== Arabidopsis thaliana At1g51060 (Probable histone H2A.1) ==

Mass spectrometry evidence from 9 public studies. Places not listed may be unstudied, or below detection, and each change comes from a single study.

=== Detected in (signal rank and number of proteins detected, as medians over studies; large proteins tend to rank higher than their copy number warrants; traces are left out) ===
• seedling (Arabidopsis thaliana with Actinacidiphila bryophytorum) [no. 400 of 2400 (1 study)]
• seedling (Arabidopsis thaliana with Actinacidiphila cocklensis) [no. 430 of 2400 (1 study)]
• leaf [no. 1400 of 3800 (2 studies, 1300 to 1500)]
• seed [no. 2900 of 7800 (1 study)]

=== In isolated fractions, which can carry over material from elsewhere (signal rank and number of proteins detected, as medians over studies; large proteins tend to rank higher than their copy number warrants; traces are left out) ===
• shoot, thylakoids [no. 400 of 2600 (1 study)]

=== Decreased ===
• nitrogen starvation vs control with nitrogen, in atg5 knockout, in Arabidopsis thaliana plants: 2.4x (n=4)
• nitrogen starvation vs control with nitrogen, in atg7 knockout, in Arabidopsis thaliana plants: 2.4x (n=4)
• nitrogen starvation vs control with nitrogen, in atg8 nine-gene mutant, in Arabidopsis thaliana plants: 2.5x (n=4)

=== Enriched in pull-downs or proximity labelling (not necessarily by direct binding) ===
• histone H2B-TurboID pull-down vs nuclear TurboID-YFP control, in biotin-labelled streptavidin pull-downs from transgenic Arabidopsis thaliana seedlings expressing nuclear TurboID-YFP: 19x (n=3)
• TurboID-ROP6 pull-down vs TurboID-YFP alone, both mock-treated, in streptavidin pull-downs from 7-day-old Arabidopsis thaliana seedlings expressing TurboID-Venus-ROP6 vs streptavidin pull-downs from 7-day-old Arabidopsis thaliana seedlings expressing TurboID-YFP: 4.3x (n=3)

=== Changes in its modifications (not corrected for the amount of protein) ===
• K120 ubiquitination (K-ε-GG) (Q9C681): dexamethasone (10 µM, 6 h, VND7 induction) vs mock, in VND7-VP16-GR line, in 10-day-old Arabidopsis thaliana seedlings: 1.8x lower (n=4)